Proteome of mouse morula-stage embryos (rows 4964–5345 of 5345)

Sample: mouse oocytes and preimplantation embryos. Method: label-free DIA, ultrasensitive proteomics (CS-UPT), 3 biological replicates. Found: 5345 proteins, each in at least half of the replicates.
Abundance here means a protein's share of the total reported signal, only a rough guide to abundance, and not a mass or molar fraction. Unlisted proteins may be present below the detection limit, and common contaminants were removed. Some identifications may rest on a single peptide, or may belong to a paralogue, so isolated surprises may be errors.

Integrator complex subunit 6 (Ints6): 5.5 ppm; Steryl-sulfatase (Sts): 5.5 ppm; WD repeat-containing protein 7 (Wdr7): 5.4 ppm; Collagen alpha-1(VII) chain (Col7a1): 5.4 ppm; Zinc finger CCHC domain-containing protein 10 (Zcchc10): 5.4 ppm; Protein canopy homolog 4 (Cnpy4): 5.4 ppm; Matrix metalloproteinase-15 (Mmp15): 5.4 ppm; Thioredoxin-related transmembrane protein 1 (Tmx1): 5.4 ppm; Protein bicaudal D homolog 2 (Bicd2): 5.4 ppm; Polycomb group RING finger protein 1 (Pcgf1): 5.4 ppm; Translational activator of cytochrome c oxidase 1 (Taco1): 5.4 ppm; Transmembrane protein 72 (Tmem72): 5.4 ppm; EH domain-binding protein 1 (Ehbp1): 5.4 ppm; Serine palmitoyltransferase 2 (Sptlc2): 5.4 ppm; Acyl carrier protein, mitochondrial (Ndufab1): 5.4 ppm; Phosphatidylserine synthase 1 (Ptdss1): 5.4 ppm; Retinitis pigmentosa 9 protein homolog (rp9): 5.4 ppm; Plakophilin-4 (Pkp4): 5.4 ppm; Kelch-like protein 11 (Klhl11): 5.4 ppm; ADP-ribosylation factor-like protein 15 (Arl15): 5.4 ppm; Solute carrier family 25 member 32 (Slc25a32): 5.4 ppm; Plakophilin-3 (Pkp3): 5.4 ppm; Vesicle transport protein SFT2C (Sft2d3): 5.3 ppm; LIM domain kinase 1 (Limk1): 5.3 ppm; Golgi apparatus membrane protein TVP23 homolog B (Tvp23b): 5.3 ppm; Golgi pH regulator (Gpr89): 5.3 ppm; Coiled-coil domain-containing protein 127 (Ccdc127): 5.3 ppm; DNA primase small subunit (Prim1): 5.3 ppm; Transmembrane protein 42 (Tmem42): 5.3 ppm.
Gem-associated protein 6 (Gemin6): 5.3 ppm; Protein arginine N-methyltransferase 6 (Prmt6): 5.3 ppm; Rho-related GTP-binding protein RhoC (Rhoc): 5.2 ppm; Lysophospholipid acyltransferase LPCAT4 (Lpcat4): 5.2 ppm; Double-stranded RNA-specific adenosine deaminase (Adar): 5.2 ppm; Protein KRI1 homolog (Kri1): 5.2 ppm; G patch domain-containing protein 8 (Gpatch8): 5.2 ppm; Proline-rich protein 14 (Prr14): 5.2 ppm; Signal transducer and activator of transcription 1 (Stat1): 5.2 ppm; Protein phosphatase EYA3 (Eya3): 5.1 ppm; SH3 domain-containing protein 19 (Sh3d19): 5.1 ppm; RING finger protein 24 (Rnf24): 5.1 ppm; Ribonuclease H2 subunit A (Rnaseh2a): 5.1 ppm; Integrin beta-3 (Itgb3): 5.1 ppm; Phosphatidylcholine transfer protein (Pctp): 5.1 ppm; WW domain-containing transcription regulator protein 1 (Wwtr1): 5.1 ppm; DmX-like protein 2 (Dmxl2): 5.1 ppm; Tastin (Troap): 5 ppm; Claudin-15 (Cldn15): 5 ppm; Mediator of RNA polymerase II transcription subunit 12 (Med12): 5 ppm; Ankycorbin (Rai14): 5 ppm; Protein ecdysoneless homolog (Ecd): 5 ppm; Mitochondrial import inner membrane translocase subunit Tim13 (Timm13): 5 ppm; m7GpppN-mRNA hydrolase NUDT17 (Nudt17): 5 ppm; DNA damage-binding protein 2 (Ddb2): 5 ppm; Retinal dehydrogenase 2 (Aldh1a2): 4.9 ppm; Small ribosomal subunit protein bS21m (Mrps21): 4.9 ppm; Leucine-rich repeat protein SHOC-2 (Shoc2): 4.9 ppm; RING finger protein unkempt homolog (Unk): 4.9 ppm.
Vacuolar protein sorting-associated protein 33A (Vps33a): 4.9 ppm; PX domain-containing protein kinase-like protein (Pxk): 4.9 ppm; Electrogenic aspartate/glutamate antiporter SLC25A12, mitochondrial (Slc25a12): 4.9 ppm; Mitochondrial chaperone BCS1 (Bcs1l): 4.9 ppm; F-box only protein 32 (Fbxo32): 4.9 ppm; Methionyl-tRNA formyltransferase, mitochondrial (Mtfmt): 4.9 ppm; TraB domain-containing protein (Trabd): 4.9 ppm; Serine/threonine-protein kinase 35 (Stk35): 4.9 ppm; Transgelin-2 (Tagln2): 4.9 ppm; TSC22 domain family protein 1 (Tsc22d1): 4.8 ppm; Ketosamine-3-kinase (Fn3krp): 4.8 ppm; RNA-binding protein 12B-B (Rbm12b2): 4.8 ppm; Uncharacterized protein FLJ45252 homolog (Q6PIU9): 4.8 ppm; Heat shock 70 kDa protein 12A (Hspa12a): 4.8 ppm; Cell cycle and apoptosis regulator protein 2 (Ccar2): 4.8 ppm; Meiosis regulator and mRNA stability factor 1 (Marf1): 4.8 ppm; Negative elongation factor D (Nelfcd): 4.8 ppm; Voltage-gated inwardly rectifying potassium channel KCNH3 (Kcnh3): 4.7 ppm; Oocyte-secreted protein 2 (Oosp2): 4.7 ppm; Golgi apparatus protein 1 (Glg1): 4.7 ppm; Very-long-chain (3R)-3-hydroxyacyl-CoA dehydratase 2 (Hacd2): 4.7 ppm; Eukaryotic translation initiation factor 4E-binding protein 1 (Eif4ebp1): 4.7 ppm; Large ribosomal subunit protein mL49 (Mrpl49): 4.7 ppm; TIMELESS-interacting protein (Tipin): 4.7 ppm; Polyhomeotic-like protein 2 (Phc2): 4.7 ppm; Multiple myeloma tumor-associated protein 2 homolog (Mmtag2): 4.7 ppm; Large ribosomal subunit protein bL34m (Mrpl34): 4.7 ppm; NF-kappa-B inhibitor-interacting Ras-like protein 1 (Nkiras1): 4.7 ppm; Dual specificity protein phosphatase 14 (Dusp14): 4.7 ppm.
Torsin-1A-interacting protein 2, isoform IFRG15 (Tor1aip2): 4.6 ppm; Pseudouridylate synthase RPUSD2 (Rpusd2): 4.6 ppm; Mediator of RNA polymerase II transcription subunit 16 (Med16): 4.6 ppm; Zinc finger protein 385A (Znf385a): 4.6 ppm; Peflin (Pef1): 4.6 ppm; Alpha-actinin-2 (Actn2): 4.6 ppm; Bis(5'-adenosyl)-triphosphatase (Fhit): 4.6 ppm; Chromosome alignment-maintaining phosphoprotein 1 (Champ1): 4.6 ppm; tRNA pseudouridine synthase Pus10 (Pus10): 4.5 ppm; Equilibrative nucleoside transporter 1 (Slc29a1): 4.5 ppm; Succinate dehydrogenase assembly factor 1, mitochondrial (Sdhaf1): 4.5 ppm; E3 ubiquitin-protein ligase RNF10 (Rnf10): 4.5 ppm; Metallothionein-1 (Mt1): 4.4 ppm; KATNB1-like protein 1 (Katnbl1): 4.4 ppm; E3 ubiquitin-protein ligase RMND5A (Rmnd5a): 4.4 ppm; Carnitine O-palmitoyltransferase 1, liver isoform (Cpt1a): 4.4 ppm; Heat shock factor protein 1 (Hsf1): 4.4 ppm; Integrator complex subunit 12 (Ints12): 4.4 ppm; Mediator of RNA polymerase II transcription subunit 31 (Med31): 4.4 ppm; Negative elongation factor B (Nelfb): 4.4 ppm; Protein kinase C iota type (Prkci): 4.4 ppm; Serine incorporator 1 (Serinc1): 4.4 ppm; Origin recognition complex subunit 4 (Orc4): 4.3 ppm; E1A-binding protein p400 (Ep400): 4.3 ppm; Lysophospholipid acyltransferase 5 (Lpcat3): 4.3 ppm; Ras-related protein Rab-31 (Rab31): 4.3 ppm; Chromodomain-helicase-DNA-binding protein 8 (Chd8): 4.2 ppm; Cadherin-17 (Cdh17): 4.2 ppm; Thioredoxin domain-containing protein 11 (Txndc11): 4.2 ppm.
Kinesin light chain 4 (Klc4): 4.2 ppm; Catechol O-methyltransferase (Comt): 4.2 ppm; Ras-related protein R-Ras (Rras): 4.2 ppm; Centrin-3 (Cetn3): 4.2 ppm; TBC1 domain family member 20 (Tbc1d20): 4.2 ppm; Kinesin-like protein KIF1B (Kif1b): 4.2 ppm; Complex I intermediate-associated protein 30, mitochondrial (Ndufaf1): 4.2 ppm; LYR motif-containing protein 9 (Lyrm9): 4.1 ppm; Membrane progestin receptor delta (Paqr6): 4.1 ppm; Trinucleotide repeat-containing gene 6B protein (Tnrc6b): 4.1 ppm; Zinc finger CCCH domain-containing protein 8 (Zc3h8): 4.1 ppm; Anterior gradient protein 3 (Agr3): 4.1 ppm; Phosphatidylinositol 4-kinase type 2-beta (Pi4k2b): 4.1 ppm; Ran-binding protein 17 (Ranbp17): 4.1 ppm; Cytoskeleton-associated protein 2-like (Ckap2l): 4.1 ppm; Septin-8 (Septin8): 4.1 ppm; DnaJ homolog subfamily B member 9 (Dnajb9): 4.1 ppm; PDZ and LIM domain protein 2 (Pdlim2): 4.1 ppm; Transcription termination factor 1 (Ttf1): 4.1 ppm; Band 4.1-like protein 4B (Epb41l4b): 4.1 ppm; Kynurenine--oxoglutarate transaminase 1 (Kyat1): 4 ppm; Protein POF1B (Pof1b): 4 ppm; Sideroflexin-2 (Sfxn2): 4 ppm; Dynein axonemal assembly factor 9 (Dnaaf9): 4 ppm; TELO2-interacting protein 1 homolog (Tti1): 4 ppm; Mediator of RNA polymerase II transcription subunit 14 (Med14): 4 ppm; CLIP-associating protein 1 (Clasp1): 4 ppm; E2F-associated phosphoprotein (Eapp): 4 ppm; Growth factor receptor-bound protein 7 (Grb7): 4 ppm.
Transmembrane protein 87A (Tmem87a): 4 ppm; RAD51-associated protein 1 (Rad51ap1): 3.9 ppm; Small acidic protein (Smap): 3.9 ppm; UAP56-interacting factor (Fyttd1): 3.9 ppm; Integrator complex subunit 14 (Ints14): 3.9 ppm; Unconventional myosin-Ie (Myo1e): 3.9 ppm; Alpha/beta-tubulin-N-acetyltransferase 9 (Nat9): 3.9 ppm; Polycomb complex protein BMI-1 (Bmi1): 3.9 ppm; Serine/threonine-protein kinase RIO1 (Riok1): 3.9 ppm; Nucleolar protein 8 (Nol8): 3.9 ppm; Putative pre-mRNA-splicing factor ATP-dependent RNA helicase DHX32 (Dhx32): 3.9 ppm; Glucocorticoid modulatory element-binding protein 2 (Gmeb2): 3.9 ppm; Tuberin (Tsc2): 3.9 ppm; Lipoma-preferred partner homolog (Lpp): 3.9 ppm; Vacuolar protein sorting-associated protein 37C (Vps37c): 3.9 ppm; G patch domain-containing protein 2 (Gpatch2): 3.9 ppm; WD repeat and FYVE domain-containing protein 1 (Wdfy1): 3.9 ppm; Methylated-DNA--protein-cysteine methyltransferase (Mgmt): 3.8 ppm; Protein BANP (Banp): 3.8 ppm; Gigaxonin (Gan): 3.8 ppm; GAS2-like protein 3 (Gas2l3): 3.8 ppm; T-cell activation inhibitor, mitochondrial (TCAIM): 3.8 ppm; Protein Hook homolog 2 (Hook2): 3.8 ppm; Homeobox protein NOBOX (Nobox): 3.8 ppm; Histone chaperone ASF1A (Asf1a): 3.8 ppm; Low density lipoprotein receptor adapter protein 1 (Ldlrap1): 3.8 ppm; Moesin (Msn): 3.8 ppm; p53 and DNA damage-regulated protein 1 (Pdrg1): 3.8 ppm; Nucleolus and neural progenitor protein (Nepro): 3.8 ppm.
Origin recognition complex subunit 5 (Orc5): 3.8 ppm; Ashwin (Q922M7): 3.8 ppm; Syncoilin (Sync): 3.7 ppm; Retinoic acid early-inducible protein 1-epsilon (Raet1e): 3.7 ppm; CDC42 small effector protein 2 (Cdc42se2): 3.7 ppm; Replication termination factor 2 (Rtf2): 3.7 ppm; KAT8 regulatory NSL complex subunit 2 (Kansl2): 3.7 ppm; Retinoic acid receptor RXR-beta (Rxrb): 3.7 ppm; Histone lysine demethylase PHF8 (Phf8): 3.7 ppm; Rabphilin-3A (Rph3a): 3.6 ppm; NF-kappa-B essential modulator (Ikbkg): 3.6 ppm; Transmembrane protein 186 (Tmem186): 3.6 ppm; Serine-protein kinase ATM (Atm): 3.6 ppm; U2 small nuclear ribonucleoprotein auxiliary factor 35 kDa subunit-related protein 2 (Zrsr2): 3.6 ppm; Carboxypeptidase D (Cpd): 3.6 ppm; mRNA (2'-O-methyladenosine-N(6)-)-methyltransferase (Pcif1): 3.6 ppm; Bromodomain and WD repeat-containing protein 1 (Brwd1): 3.6 ppm; ER membrane protein complex subunit 10 (Emc10): 3.5 ppm; Neutral amino acid transporter 9 (Slc38a9): 3.5 ppm; Transmembrane and coiled-coil domain protein 3 (Tmcc3): 3.5 ppm; Patatin-like phospholipase domain-containing protein 6 (Pnpla6): 3.4 ppm; Bromodomain and WD repeat-containing protein 3 (Brwd3): 3.4 ppm; Phospholipid-transporting ATPase IF (Atp11b): 3.4 ppm; CCR4-NOT transcription complex subunit 8 (Cnot8): 3.4 ppm; Double-stranded RNA-binding protein Staufen homolog 2 (Stau2): 3.4 ppm; GRB2-associated-binding protein 1 (Gab1): 3.4 ppm; Tetraspanin-7 (Tspan7): 3.4 ppm; RING-box protein 2 (Rnf7): 3.4 ppm; Lysosomal-trafficking regulator (Lyst): 3.3 ppm.
Nuclear transcription factor Y subunit alpha (Nfya): 3.3 ppm; SWI/SNF-related matrix-associated actin-dependent regulator of chromatin subfamily A-like protein 1 (Smarcal1): 3.3 ppm; Glutathione S-transferase P 2 (Gstp2): 3.3 ppm; N(6)-adenosine-methyltransferase catalytic subunit METTL3 (Mettl3): 3.3 ppm; Glycerol-3-phosphate acyltransferase 4 (Gpat4): 3.3 ppm; DNA replication complex GINS protein PSF2 (Gins2): 3.3 ppm; Inactive tyrosine-protein kinase 7 (Ptk7): 3.3 ppm; RNA-binding E3 ubiquitin-protein ligase MEX3C (Mex3c): 3.3 ppm; Mitogen-activated protein kinase kinase kinase 7 (Map3k7): 3.3 ppm; Ras association domain-containing protein 5 (Rassf5): 3.2 ppm; MHC class II regulatory factor RFX1 (Rfx1): 3.2 ppm; NADH-ubiquinone oxidoreductase chain 5 (Mtnd5): 3.2 ppm; General transcription factor IIH subunit 3 (Gtf2h3): 3.2 ppm; Polycomb group RING finger protein 6 (Pcgf6): 3.2 ppm; 12S rRNA N(4)-cytidine methyltransferase METTL15 (Mettl15): 3.2 ppm; Myb/SANT-like DNA-binding domain-containing protein 2 (Msantd2): 3.2 ppm; ER degradation-enhancing alpha-mannosidase-like protein 2 (Edem2): 3.2 ppm; Palladin (Palld): 3.2 ppm; E3 ubiquitin-protein ligase XIAP (Xiap): 3.2 ppm; Integrin alpha-2 (Itga2): 3.2 ppm; 1-phosphatidylinositol 4,5-bisphosphate phosphodiesterase gamma-2 (Plcg2): 3.2 ppm; DDB1- and CUL4-associated factor 5 (Dcaf5): 3.2 ppm; tRNA-splicing endonuclease subunit Sen34 (Tsen34): 3.2 ppm; Actin-binding protein IPP (Ipp): 3.2 ppm; Kinesin-like protein KIF15 (Kif15): 3.2 ppm; DnaJ homolog subfamily C member 17 (Dnajc17): 3.1 ppm; Heterochromatin protein 1-binding protein 3 (Hp1bp3): 3.1 ppm; BTB/POZ domain-containing protein 18 (Btbd18): 3.1 ppm; N-alpha-acetyltransferase 40 (Naa40): 3.1 ppm.
G-protein coupled receptor-associated protein LMBRD2 (Lmbrd2): 3.1 ppm; Proto-oncogene tyrosine-protein kinase Src (Src): 3.1 ppm; Bifunctional UDP-N-acetylglucosamine 2-epimerase/N-acetylmannosamine kinase (Gne): 3.1 ppm; CYFIP-related Rac1 interactor A (Cyria): 3.1 ppm; RecQ-like DNA helicase BLM (Blm): 3.1 ppm; GPI alpha-1,2-mannosyltransferase 3 (Pigb): 3 ppm; Laminin subunit gamma-1 (Lamc1): 3 ppm; Small integral membrane protein 1 (Smim1): 3 ppm; Hippocampus abundant transcript-like protein 1 (Mfsd14b): 3 ppm; Protein GPR107 (Gpr107): 3 ppm; Bifunctional 3'-5' exonuclease/ATP-dependent helicase WRN (Wrn): 3 ppm; HEAT repeat-containing protein 5B (Heatr5b): 3 ppm; Sin3 histone deacetylase corepressor complex component SDS3 (Suds3): 3 ppm; Protein-lysine N-trimethyltransferase SMYD5 (Smyd5): 3 ppm; DnaJ homolog subfamily C member 10 (Dnajc10): 3 ppm; Cytosolic Fe-S cluster assembly factor NUBP1 (Nubp1): 3 ppm; F-box only protein 3 (Fbxo3): 3 ppm; Alpha/beta hydrolase domain-containing protein 17B (Abhd17b): 2.9 ppm; Leukocyte receptor cluster member 8 homolog (Leng8): 2.9 ppm; CD81 antigen (Cd81): 2.9 ppm; EF-hand domain-containing protein D2 (Efhd2): 2.9 ppm; Muskelin (Mkln1): 2.9 ppm; Endonuclease domain-containing 1 protein (Endod1): 2.9 ppm; Vacuolar protein sorting-associated protein 37A (Vps37a): 2.8 ppm; Caspase-2 (Casp2): 2.8 ppm; Protein FAM185A (Fam185a): 2.8 ppm; Pleckstrin (Plek): 2.8 ppm; Msx2-interacting protein (Spen): 2.8 ppm; Nonsense-mediated mRNA decay factor SMG5 (Smg5): 2.8 ppm.
Protein phosphatase 1 regulatory subunit 12C (Ppp1r12c): 2.8 ppm; Discoidin, CUB and LCCL domain-containing protein 2 (Dcbld2): 2.8 ppm; Deleted in azoospermia-like (Dazl): 2.8 ppm; Vacuolar protein sorting-associated protein 26C (Vps26c): 2.8 ppm; Exocyst complex component 3 (Exoc3): 2.8 ppm; Sodium/hydrogen exchanger 1 (Slc9a1): 2.8 ppm; Small ribosomal subunit protein mS37 (Chchd1): 2.8 ppm; Protein Smaug homolog 2 (Samd4b): 2.8 ppm; Ribonuclease P protein subunit p20 (Pop7): 2.7 ppm; Dystroglycan 1 (Dag1): 2.7 ppm; COP9 signalosome complex subunit 9 (Cops9): 2.7 ppm; RNA-binding protein 4 (Rbm4): 2.7 ppm; AMMECR1-like protein (Ammecr1l): 2.7 ppm; tRNA-dihydrouridine(16/17) synthase [NAD(P)(+)]-like (Dus1l): 2.6 ppm; Glycerol-3-phosphate acyltransferase 1, mitochondrial (Gpam): 2.6 ppm; Brefeldin A-inhibited guanine nucleotide-exchange protein 3 (Arfgef3): 2.5 ppm; E3 SUMO-protein ligase PIAS1 (Pias1/Pias2): 2.5 ppm; Lysine-specific demethylase 6B (Kdm6b): 2.5 ppm; Monocarboxylate transporter 10 (Slc16a10): 2.5 ppm; STAGA complex 65 subunit gamma (Supt7l): 2.5 ppm; Alpha-tubulin N-acetyltransferase 1 (Atat1): 2.5 ppm; N-acetyllactosaminide alpha-1,3-galactosyltransferase (Ggta1): 2.5 ppm; Breast cancer anti-estrogen resistance protein 3 homolog (Bcar3): 2.5 ppm; Serine/Arginine-related protein 53 (Rsrc1): 2.5 ppm; Laminin subunit alpha-5 (Lama5): 2.4 ppm; Zinc finger FYVE domain-containing protein 26 (Zfyve26): 2.4 ppm; Nischarin (Nisch): 2.4 ppm; Probable ATP-dependent RNA helicase DHX40 (Dhx40): 2.4 ppm; Protein KHNYN (Khnyn): 2.4 ppm.
Nuclear distribution protein nudE homolog 1 (Nde1): 2.4 ppm; Transcription factor CP2-like protein 1 (Tfcp2l1): 2.4 ppm; CCAAT/enhancer-binding protein gamma (Cebpg): 2.3 ppm; Probetacellulin (Btc): 2.3 ppm; Osteopetrosis-associated transmembrane protein 1 (Ostm1): 2.3 ppm; Solute carrier family 26 member 6 (Slc26a6): 2.3 ppm; Beta-galactosidase (Glb1): 2.3 ppm; Neutral amino acid transporter B(0) (Slc1a5): 2.2 ppm; A-kinase anchor protein 13 (Akap13): 2.2 ppm; Retinal guanylyl cyclase 1 (Gucy2e): 2.2 ppm; Serine/threonine-protein kinase Nek9 (Nek9): 2.2 ppm; WW domain-binding protein 4 (Wbp4): 2.2 ppm; Mitochondrial glycine transporter (Slc25a38): 2.2 ppm; E3 ubiquitin-protein ligase UBR1 (Ubr1): 2.1 ppm; UPF0489 protein C5orf22 homolog (Q8BGC1): 2.1 ppm; Cyclin-L1 (Ccnl1): 2.1 ppm; Solute carrier family 35 member B1 (Slc35b1): 2.1 ppm; 4-aminobutyrate aminotransferase, mitochondrial (Abat): 2.1 ppm; SKA complex subunit 1 (Ska1): 2.1 ppm; ATPase family AAA domain-containing protein 2 (Atad2): 2 ppm; Protein ARK2N (Ark2n): 2 ppm; Zinc finger protein 330 (Znf330): 2 ppm; DNA replication ATP-dependent helicase/nuclease DNA2 (Dna2): 2 ppm; E3 ubiquitin-protein ligase Arkadia (Rnf111): 2 ppm; ORM1-like protein 3 (Ormdl3): 2 ppm; Large neutral amino acids transporter small subunit 2 (Slc7a8): 2 ppm; Peptidyl-prolyl cis-trans isomerase-like 3 (Ppil3): 2 ppm; HEAT repeat-containing protein 6 (Heatr6): 2 ppm; Arf-GAP with GTPase, ANK repeat and PH domain-containing protein 1 (Agap1): 2 ppm.
E3 ubiquitin-protein ligase Topors (Topors): 1.9 ppm; Cytosolic 5'-nucleotidase 3A (Nt5c3a): 1.9 ppm; Microsomal triglyceride transfer protein large subunit (Mttp): 1.9 ppm; Kinesin light chain 3 (Klc3): 1.8 ppm; Ribonuclease P protein subunit p25 (Rpp25): 1.8 ppm; Serine/threonine-protein kinase TBK1 (Tbk1): 1.8 ppm; Palmitoyl-protein thioesterase 1 (Ppt1): 1.8 ppm; Breast cancer type 1 susceptibility protein homolog (Brca1): 1.8 ppm; Rieske domain-containing protein (Rfesd): 1.8 ppm; tRNA (34-2'-O)-methyltransferase regulator WDR6 (Wdr6): 1.8 ppm; ORM1-like protein 1 (Ormdl1/Ormdl2): 1.7 ppm; Low-density lipoprotein receptor-related protein 6 (Lrp6): 1.7 ppm; Cyclin-D1-binding protein 1 (Ccndbp1): 1.7 ppm; Dysbindin domain-containing protein 1 (Dbndd1): 1.7 ppm; Transcription initiation factor TFIID subunit 4B (Taf4b): 1.7 ppm; Nocturnin (Noct): 1.7 ppm; Ig kappa chain V-III region PC 6684 (P01670): 1.6 ppm; Transcription factor GATA-4 (Gata4): 1.6 ppm; Transmembrane and coiled-coil domain-containing protein 6 (Tmco6): 1.6 ppm; Mothers against decapentaplegic homolog 5 (Smad5): 1.6 ppm; LIM and senescent cell antigen-like-containing domain protein 1 (Lims1): 1.5 ppm; Non-structural maintenance of chromosomes element 1 homolog (Nsmce1): 1.5 ppm; B-cell CLL/lymphoma 7 protein family member A (Bcl7a): 1.5 ppm; Regulator of G-protein signaling 3 (Rgs3): 1.5 ppm; Protein cornichon homolog 4 (Cnih4): 1.4 ppm; Disks large homolog 5 (Dlg5): 1.4 ppm; Protein PRRC1 (Prrc1): 1.4 ppm; Bromodomain testis-specific protein (Brdt): 1.4 ppm; Putative ATP-dependent RNA helicase Pl10 (D1Pas1): 1.4 ppm.
Large ribosomal subunit protein bL20m (Mrpl20): 1.4 ppm; H-2 class I histocompatibility antigen, alpha chain (H2-L/H2-D1): 1.3 ppm; Sodium-dependent proline transporter (Slc6a7): 1.3 ppm; Putative RNA polymerase II subunit B1 CTD phosphatase Rpap2 (Rpap2): 1.2 ppm; KAT8 regulatory NSL complex subunit 3 (Kansl3): 1.2 ppm; EKC/KEOPS complex subunit Lage3 (Lage3): 1.2 ppm; Protein ILRUN (Ilrun): 1.2 ppm; UPF0711 protein C18orf21 homolog (Q5XFZ0): 1.1 ppm; Telomerase-binding protein EST1A (Smg6): 1.1 ppm; Ankyrin repeat domain-containing protein 11 (Ankrd11): 1.1 ppm; Palmitoyltransferase ZDHHC5 (Zdhhc5): 1.1 ppm; Unconventional prefoldin RPB5 interactor (Uri1): 1.1 ppm; Forkhead box protein O1 (Foxo1): 1.1 ppm; WD repeat-containing protein 62 (Wdr62): 1 ppm; Receptor-type tyrosine-protein phosphatase eta (Ptprj): 1 ppm; Zinc finger and BTB domain-containing protein 17 (Zbtb17): 1 ppm; Actin-binding LIM protein 2 (Ablim2): 0.99 ppm; Lymphocyte-specific protein 1 (Lsp1): 0.97 ppm; Integrator complex subunit 2 (Ints2): 0.97 ppm; tRNA:m(4)X modification enzyme TRM13 homolog (Trmt13): 0.97 ppm; Tyrosine-protein kinase Lyn (Lyn): 0.95 ppm; Undifferentiated embryonic cell transcription factor 1 (Utf1): 0.93 ppm; F-box/LRR-repeat protein 12 (Fbxl12): 0.77 ppm; Progranulin (Grn): 0.7 ppm; Vacuolar protein sorting-associated protein 26B (Vps26b): 0.66 ppm; Alanine aminotransferase 2 (Gpt2): 0.65 ppm; Tyrosine-protein kinase Yes (Yes1): 0.64 ppm; Mitochondrial glutathione transporter SLC25A40 (Slc25a40): 0.56 ppm; Insulin receptor substrate 4 (Irs4): 0.56 ppm.
Katanin p80 WD40 repeat-containing subunit B1 (Katnb1): 0.54 ppm; Transcriptional repressor NF-X1 (Nfx1): 0.49 ppm; Transcription factor Sp1 (Sp1): 0.44 ppm; LIM domain-containing protein 2 (Limd2): 0.4 ppm; Protein phosphatase 1 regulatory subunit 14B (Ppp1r14b): 0.2 ppm.